EGF-like domain-containing protein (kola-5), Caenorhabditis elegans [Q9XUF9]

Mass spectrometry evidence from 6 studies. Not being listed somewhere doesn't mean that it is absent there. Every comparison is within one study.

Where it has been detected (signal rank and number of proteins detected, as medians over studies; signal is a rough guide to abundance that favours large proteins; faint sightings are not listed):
• young adult — #740 of 1100 (1 study)
• whole animal — #1900 of 4700 (2 studies, 1700 to 2000)
• whole organism — #2800 of 4400 (2 studies, 2000 to 3500)

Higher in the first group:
• day 6 vs day 0, wild type, in insoluble protein aggregates from Caenorhabditis elegans: 4-fold (n=3)